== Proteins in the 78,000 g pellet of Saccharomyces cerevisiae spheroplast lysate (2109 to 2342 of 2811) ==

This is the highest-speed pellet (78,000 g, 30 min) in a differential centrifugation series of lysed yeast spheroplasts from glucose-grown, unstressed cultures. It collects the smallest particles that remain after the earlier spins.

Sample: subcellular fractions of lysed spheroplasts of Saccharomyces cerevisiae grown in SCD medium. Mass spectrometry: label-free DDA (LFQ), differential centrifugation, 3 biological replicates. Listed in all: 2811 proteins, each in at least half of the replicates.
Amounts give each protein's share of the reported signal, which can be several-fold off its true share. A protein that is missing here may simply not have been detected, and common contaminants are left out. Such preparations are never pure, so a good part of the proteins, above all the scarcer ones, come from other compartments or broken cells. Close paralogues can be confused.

symbol,description,share (ppm),seen in,known location
SWC3,SWR1-complex protein 3,8.3,3/3,nucleus
SCC4,MAU2 chromatid cohesion factor homolog,8.3,3/3,nucleus
IES4,Ino eighty subunit 4,8.3,3/3,nucleus
YAK1,Dual specificity protein kinase YAK1,8.3,3/3,cytoplasm and nucleus
FYV8,Protein FYV8,8.3,3/3,
HEM2,Delta-aminolevulinic acid dehydratase,8.2,3/3,
YDR248C,Probable gluconokinase,8.2,3/3,cytoplasm
ADF1,Antisense of depressing factor protein 1,8.2,2/3,nucleus
VAM7,Vacuolar morphogenesis protein 7,8.2,3/3,vacuole
TAF13,Transcription initiation factor TFIID subunit 13,8.2,3/3,nucleus
GIC2,GTPase-interacting component 2,8.2,2/3,bud neck and bud tip
LAG2,Cullin-associated NEDD8-dissociated protein 1 homolog,8.2,3/3,
FDO1,Protein FDO1,8.2,3/3,
KTD1,Protein-toxin resistance protein KTD1,8.1,3/3,vacuole and Golgi
YIL002W-A,Uncharacterized protein YIL002W-A,8.1,3/3,
TOF1,Topoisomerase 1-associated factor 1,8.1,3/3,nucleus
CUL3,Cullin-3,8.1,3/3,
HRI1,Protein HRI1,8,3/3,cytoplasm and nucleus
YLR278C,Uncharacterized transcriptional regulatory protein YLR278C,8,3/3,nucleus
TFC7,Transcription factor tau 55 kDa subunit,8,3/3,nucleus
CHS7,Chitin synthase export chaperone,8,3/3,endoplasmic reticulum
SAW1,Single-strand annealing weakened protein 1,8,2/3,nucleus
WTM1,Transcriptional modulator WTM1,8,3/3,cytoplasm and nucleus
PIN2,[PSI+] induction protein 2,8,3/3,membrane
TFC3,Transcription factor tau 138 kDa subunit,8,3/3,nucleus and mitochondrion
BSP1,F-actin capping regulator BSP1,8,3/3,cytoplasm and cytoskeleton
GLN3,Nitrogen regulatory protein GLN3,7.9,3/3,nucleus
YNG2,Chromatin modification-related protein YNG2,7.9,3/3,nucleus
LAC1,Ceramide synthase LAC1,7.9,3/3,endoplasmic reticulum
NCS2,Cytoplasmic tRNA 2-thiolation protein 2,7.9,3/3,cytoplasm
PGM1,Phosphoglucomutase 1,7.9,3/3,cytoplasm
YNR048W,Phospholipid-transporting ATPase accessory subunit CRF1,7.9,3/3,Golgi
NTO1,NuA3 HAT complex component NTO1,7.9,3/3,cytoplasm and nucleus
HEM4,Uroporphyrinogen-III synthase,7.8,2/3,
FKH2,Fork head protein homolog 2,7.8,3/3,nucleus and cytoplasm
DOC1,Anaphase-promoting complex subunit DOC1,7.8,3/3,cytoplasm and nucleus
GIM5,Prefoldin subunit 5,7.8,3/3,
ADH6,NADP-dependent alcohol dehydrogenase 6,7.8,3/3,cytoplasm and nucleus
NMD4,Nonsense-mediated decay protein 4,7.8,3/3,cytoplasm
MHP1,MAP-homologous protein 1,7.8,3/3,cytoplasm and cytoskeleton
PSH1,RING finger protein PSH1,7.8,3/3,nucleus
SLM4,Protein SLM4,7.8,2/3,vacuole
RTC1,Restriction of telomere capping protein 1,7.7,3/3,vacuole
EDC3,Enhancer of mRNA-decapping protein 3,7.7,3/3,cytoplasm and p-body
YIL067C,Uncharacterized protein YIL067C,7.7,3/3,vacuole
MET7,Folylpolyglutamate synthase,7.7,3/3,mitochondrion and cytoplasm
POP3,Ribonucleases P/MRP protein subunit POP3,7.6,3/3,nucleus
ORC2,Origin recognition complex subunit 2,7.6,3/3,nucleus
LCB4,Sphingoid long chain base kinase 4,7.6,3/3,cell membrane and endoplasmic reticulum
GRX2,Glutaredoxin-2,7.6,3/3,cytoplasm and mitochondrion
URA4,Dihydroorotase,7.6,3/3,
APC2,Anaphase-promoting complex subunit 2,7.6,3/3,cytoplasm and nucleus
FRQ1,Calcium-binding protein NCS-1,7.5,3/3,bud membrane
INN1,Ingression protein 1,7.5,3/3,bud neck
PHB2,Prohibitin-2,7.5,2/3,mitochondrion
YMR1,Phosphoinositide 3-phosphatase,7.5,3/3,cytoplasm
SNX41,Sorting nexin-41,7.5,3/3,prevacuolar compartment and endosome
PEA2,Protein PEA2,7.4,3/3,
TPP1,Polynucleotide 3'-phosphatase,7.4,3/3,nucleus
PMD1,Negative regulator of sporulation PMD1,7.4,3/3,cytoplasm
ATG2,Autophagy-related protein 2,7.4,3/3,preautophagosomal structure membrane and endoplasmic reticulum
PIF1,ATP-dependent DNA helicase PIF1,7.4,3/3,nucleus and nucleolus
YJL206C,Putative transcriptional regulatory protein YJL206C,7.4,2/3,nucleus
GTR1,GTP-binding protein GTR1,7.4,3/3,vacuole
PRP16,Pre-mRNA-splicing factor ATP-dependent RNA helicase PRP16,7.3,3/3,nucleus
PFK26,6-phosphofructo-2-kinase 1,7.3,3/3,
PAC1,Nuclear distribution protein PAC1,7.3,3/3,cytoplasm and cytoskeleton
CRH1,Congo red hypersensitive protein 1,7.3,3/3,secreted and cell wall
EAF6,Chromatin modification-related protein EAF6,7.3,3/3,nucleus
SPO12,Sporulation-specific protein 12,7.3,3/3,
SGF11,SAGA complex subunit SGF11,7.3,3/3,nucleus
LOS1,Exportin-T,7.2,2/3,nucleus and cytoplasm
STE6,Alpha-factor-transporting ATPase,7.2,3/3,membrane
TUS1,Rho1 guanine nucleotide exchange factor TUS1,7.2,3/3,
KRE28,Outer kinetochore KNL1 complex subunit KRE28,7.2,3/3,nucleus and chromosome
DCK1,DOCK-like protein 1,7.2,3/3,cytoplasm and mitochondrion
KIP2,Kinesin-like protein KIP2,7.2,3/3,cytoplasm and cytoskeleton
MCM16,Inner kinetochore subunit MCM16,7.2,3/3,nucleus and chromosome
YJL193W,Uncharacterized transporter YJL193W,7.2,3/3,membrane
AIM4,Altered inheritance of mitochondria protein 4,7.1,2/3,cytoplasm
TFC4,Transcription factor tau 131 kDa subunit,7.1,3/3,nucleus
NPR2,Nitrogen permease regulator 2,7.1,3/3,vacuole
LSP1,Sphingolipid long chain base-responsive protein LSP1,7.1,3/3,cytoplasm and cell cortex
RRN9,RNA polymerase I-specific transcription initiation factor RRN9,7.1,3/3,nucleus and nucleolus
ATG11,Autophagy-related protein 11,7.1,2/3,preautophagosomal structure membrane and vacuole
DUS3,tRNA-dihydrouridine(47) synthase [NAD(P)(+)],7.1,3/3,cytoplasm and nucleus
TOF2,Topoisomerase 1-associated factor 2,7.1,3/3,nucleus
MRL1,Mannose 6-phosphate receptor-like protein 1,7.1,3/3,Golgi and endosome membrane
RAD1,DNA repair protein RAD1,7,2/3,nucleus
IRC5,Uncharacterized ATP-dependent helicase IRC5,7,3/3,nucleus
SKP2,F-box protein SKP2,7,3/3,cytoplasm
ARP6,Actin-like protein ARP6,7,3/3,cytoplasm and nucleus
SNT309,Pre-mRNA-splicing factor SNT309,7,3/3,nucleus
BUD31,Pre-mRNA-splicing factor BUD31,7,3/3,nucleus
RMT2,Protein arginine N-methyltransferase 2,7,3/3,cytoplasm and nucleus
INO80,Chromatin-remodeling ATPase INO80,7,3/3,nucleus
BEM3,GTPase-activating protein BEM3,7,3/3,cytoplasm
AIM29,Altered inheritance rate of mitochondria protein 29,7,3/3,cytoplasm
SER1,Phosphoserine aminotransferase,7,3/3,
LSM8,LSM2-LSM8 complex subunit LSM8,7,3/3,nucleus and cytoplasm
YSC84,Protein YSC84,6.9,3/3,cytoplasm and cytoskeleton
HXT2,High-affinity glucose transporter HXT2,6.9,3/3,membrane
PDS1,Securin,6.9,3/3,cytoplasm and nucleus
HAP2,Transcriptional activator HAP2,6.9,2/3,nucleus
JIP4,Uncharacterized protein JIP4,6.9,3/3,
SNF11,Transcription regulatory protein SNF11,6.9,3/3,nucleus
HSP12,12 kDa heat shock protein,6.9,2/3,
ADE2,Phosphoribosylaminoimidazole carboxylase,6.9,3/3,
SHG1,COMPASS component SHG1,6.8,3/3,nucleus
CLC1,Clathrin light chain,6.8,3/3,cytoplasmic vesicle membrane and membrane
FCY1,Cytosine deaminase,6.8,3/3,cytoplasm and nucleus
YML096W,Asparagine synthetase domain-containing protein YML096W,6.8,3/3,cytoplasm
SAM4,Homocysteine S-methyltransferase 2,6.8,3/3,cytoplasm and nucleus
PXL1,Paxillin-like protein 1,6.8,3/3,
TRM82,tRNA (guanine-N(7)-)-methyltransferase non-catalytic subunit TRM82,6.8,3/3,nucleus
SWD3,COMPASS component SWD3,6.8,3/3,nucleus and chromosome
SOL3,6-phosphogluconolactonase 3,6.7,3/3,cytoplasm and nucleus
CDC40,Pre-mRNA-processing factor 17,6.7,3/3,nucleus
SLT2,Mitogen-activated protein kinase SLT2/MPK1,6.7,3/3,
RIB3,"3,4-dihydroxy-2-butanone 4-phosphate synthase",6.7,3/3,cytoplasm and nucleus
DSC3,DSC E3 ubiquitin ligase complex subunit 3,6.7,3/3,endoplasmic reticulum
COA6,Cytochrome c oxidase assembly factor 6,6.7,3/3,cytoplasm and nucleus
YNL247W,Cysteine--tRNA ligase,6.7,3/3,
MKK2,MAP kinase kinase MKK2/SSP33,6.7,2/3,
BTT1,Nascent polypeptide-associated complex subunit beta-2,6.7,3/3,cytoplasm and nucleus
YOL036W,Uncharacterized protein YOL036W,6.6,3/3,
EFM5,Protein-lysine N-methyltransferase EFM5,6.6,3/3,cytoplasm
CAF120,CCR4-NOT transcriptional complex subunit CAF120,6.6,3/3,cytoplasm and nucleus
PRP18,Pre-mRNA-splicing factor 18,6.6,3/3,nucleus
SDS22,Protein phosphatase 1 regulatory subunit SDS22,6.6,3/3,nucleus
STU1,Protein STU1,6.6,3/3,nucleus and cytoplasm
UBX7,UBX domain-containing protein 7,6.6,3/3,endoplasmic reticulum
KIN28,Serine/threonine-protein kinase KIN28,6.6,3/3,nucleus
GLC8,Protein GLC8,6.6,3/3,
CBR1,NADH-cytochrome b5 reductase 1,6.6,3/3,mitochondrion
SLY41,Uncharacterized transporter SLY41,6.6,3/3,membrane
FRK1,Fatty acyl-CoA synthetase and RNA processing-associated kinase 1,6.5,3/3,cytoplasm
AIM9,"Altered inheritance of mitochondria protein 9, mitochondrial",6.5,2/3,mitochondrion
PBY1,Probable tubulin--tyrosine ligase PBY1,6.5,3/3,cytoplasm and p-body
ATO3,Ammonia transport outward protein 3,6.5,3/3,cell membrane
OCA5,Oxidant-induced cell-cycle arrest protein 5,6.5,2/3,cytoplasm
CSN12,Cop9 signalosome complex subunit 12,6.5,3/3,cytoplasm and nucleus
BNA1,"3-hydroxyanthranilate 3,4-dioxygenase",6.5,3/3,cytoplasm and nucleus
BPL1,Biotin--protein ligase,6.5,3/3,cytoplasm
DUT1,Deoxyuridine 5'-triphosphate nucleotidohydrolase,6.5,3/3,
ERG27,3-keto-steroid reductase ERG27,6.5,3/3,endoplasmic reticulum and lipid droplet
NTE1,Lysophospholipase NTE1,6.5,2/3,endoplasmic reticulum and lipid droplet
VPS51,Vacuolar protein sorting-associated protein 51,6.5,3/3,Golgi and endosome membrane
YPL068C,Uncharacterized protein YPL068C,6.5,3/3,nucleus
YDR132C,Uncharacterized protein YDR132C,6.5,3/3,cytoplasm and nucleus
RRN10,RNA polymerase I-specific transcription initiation factor RRN10,6.5,3/3,nucleus and nucleolus
YFR016C,Uncharacterized protein YFR016C,6.4,3/3,
RTP1,RNA polymerase II assembly factor RTP1,6.4,3/3,cytoplasm
PDX3,Pyridoxamine 5'-phosphate oxidase,6.4,3/3,mitochondrion
PIN3,[PSI+] inducibility protein 3,6.4,2/3,cytoplasm and nucleus
NRK1,Nicotinamide riboside kinase,6.4,3/3,
ECM21,Protein ECM21,6.4,3/3,cytoplasm
APC9,Anaphase-promoting complex subunit 9,6.4,2/3,cytoplasm and nucleus
SEG1,Eisosome protein SEG1,6.4,3/3,cell membrane
YBR259W,Uncharacterized protein YBR259W,6.4,2/3,
SIR4,Regulatory protein SIR4,6.4,3/3,nucleus
LST4,Protein LST4,6.4,2/3,
VPS71,Vacuolar protein sorting-associated protein 71,6.3,2/3,nucleus
BCK2,Protein BCK2,6.3,2/3,
MCM7,DNA replication licensing factor MCM7,6.3,3/3,cytoplasm and nucleus
RKM4,Ribosomal lysine N-methyltransferase 4,6.3,3/3,nucleus
HSP26,Heat shock protein 26,6.3,3/3,
MKS1,Negative regulator of RAS-cAMP pathway,6.3,3/3,nucleus
ORC6,Origin recognition complex subunit 6,6.3,3/3,nucleus
NPR3,Nitrogen permease regulator 3,6.3,3/3,vacuole
SWI6,Regulatory protein SWI6,6.3,3/3,nucleus and cytoplasm
DPH6,Diphthine--ammonia ligase,6.2,3/3,cytoplasm
EFM4,Protein-lysine N-methyltransferase EFM4,6.2,2/3,cytoplasm
PIS1,CDP-diacylglycerol--inositol 3-phosphatidyltransferase,6.2,2/3,microsome membrane and endoplasmic reticulum
YMR265C,Uncharacterized protein YMR265C,6.2,3/3,
PRP22,Pre-mRNA-splicing factor ATP-dependent RNA helicase PRP22,6.2,3/3,nucleus
HAA1,Transcriptional activator HAA1,6.2,3/3,nucleus
TDA9,Probable transcription factor TDA9,6.2,3/3,nucleus
GLE1,mRNA export factor GLE1,6.2,3/3,nucleus and nuclear pore complex
PUF2,mRNA-binding protein PUF2,6.2,3/3,cytoplasm
BAS1,Myb-like DNA-binding protein BAS1,6.1,3/3,nucleus
TMN2,Transmembrane 9 superfamily member 2,6.1,3/3,vacuole
OCA4,Protein OCA4,6.1,3/3,
HPC2,Histone promoter control protein 2,6.1,3/3,nucleus and chromosome
RIM15,Serine/threonine-protein kinase RIM15,6.1,3/3,cytoplasm and nucleus
URA8,CTP synthase 2,6.1,3/3,cytoplasm
BRF1,Transcription factor IIIB 70 kDa subunit,6.1,3/3,nucleus
WAR1,Weak acid resistance protein 1,6.1,3/3,nucleus
RRM3,ATP-dependent DNA helicase RRM3,6.1,3/3,nucleus and chromosome
YJU3,Monoglyceride lipase,6.1,3/3,lipid droplet and cytoplasm
HOS4,Protein HOS4,6.1,3/3,
PAL1,Protein PAL1,6,3/3,cell membrane
BUR6,Negative cofactor 2 complex subunit alpha,6,2/3,nucleus
PET10,Protein PET10,6,3/3,lipid droplet and membrane
GIM4,Prefoldin subunit 2,6,3/3,cytoplasm
YBR197C,Uncharacterized protein YBR197C,5.9,2/3,
RAD33,DNA repair protein RAD33,5.9,3/3,nucleus
CWC21,Pre-mRNA-splicing factor CWC21,5.9,3/3,cytoplasm and nucleus
PTP2,Tyrosine-protein phosphatase 2,5.9,3/3,cytoplasm and nucleus
URK1,Uridine kinase,5.9,3/3,cytoplasm and nucleus
SVF1,Ceramide-binding protein SVF1,5.9,3/3,Golgi and endoplasmic reticulum
ANY1,Scramblase ANY1,5.9,3/3,Golgi and late endosome membrane
MCD1,Sister chromatid cohesion protein 1,5.9,3/3,nucleus and chromosome
PRM15,Phosphoribomutase,5.8,3/3,cytoplasm and nucleus
CDC31,Cell division control protein 31,5.8,3/3,nucleus and cytoplasm
YDR444W,Putative lipase YDR444W,5.8,3/3,cytoplasm
TFB6,General transcription and DNA repair factor IIH subunit TFB6,5.8,3/3,cytoplasm and nucleus
RSR1,Ras-related protein RSR1,5.8,3/3,cell membrane
YGL082W,Uncharacterized protein YGL082W,5.8,3/3,cytoplasm and nucleus
GFD2,Good for full DBP5 activity protein 2,5.8,3/3,
HPT1,Hypoxanthine-guanine phosphoribosyltransferase,5.8,3/3,cytoplasm and nucleus
DYN2,"Dynein light chain 1, cytoplasmic",5.8,2/3,cytoplasm and cytoskeleton
AIM17,Probable oxidoreductase AIM17,5.7,2/3,mitochondrion
YBL055C,Deoxyribonuclease Tat-D,5.7,3/3,cytoplasm
CAP1,F-actin-capping protein subunit alpha,5.7,3/3,cytoplasm and cytoskeleton
YBR242W,5'-deoxynucleotidase YBR242W,5.7,3/3,
YPR022C,Zinc finger protein YPR022C,5.7,2/3,cytoplasm and nucleus
GAL83,SNF1 protein kinase subunit beta-3,5.7,3/3,cytoplasm and nucleus
ARF2,ADP-ribosylation factor 2,5.7,2/3,Golgi
NSE4,Non-structural maintenance of chromosome element 4,5.7,3/3,nucleus
HAP5,Transcriptional activator HAP5,5.7,3/3,nucleus
AHC1,Protein AHC1,5.7,3/3,cytoplasm and nucleus
HAT1,Histone acetyltransferase type B catalytic subunit,5.7,3/3,cytoplasm and nucleus
SAK1,SNF1-activating kinase 1,5.6,3/3,cytoplasm
RNH203,Ribonuclease H2 subunit C,5.6,2/3,cytoplasm and nucleus
NPT1,Nicotinate phosphoribosyltransferase,5.6,3/3,cytoplasm and nucleus
SAM3,S-adenosylmethionine permease SAM3,5.6,3/3,membrane and endoplasmic reticulum
EUC1,Transcription factor-like protein EUC1,5.6,2/3,chromosome
PET112,"Glutamyl-tRNA(Gln) amidotransferase subunit B, mitochondrial",5.6,3/3,mitochondrion
ENA2,Sodium/potassium exporting P-type ATPase 2,5.6,3/3,cell membrane
SND1,SRP-independent targeting protein 1,5.6,3/3,cytoplasm
MRE11,Double-strand break repair protein MRE11,5.6,3/3,nucleus and chromosome
ASI1,ERAD-associated E3 ubiquitin-protein ligase ASI1,5.5,2/3,nucleus
CDC15,Cell division control protein 15,5.5,3/3,cytoplasm and cytoskeleton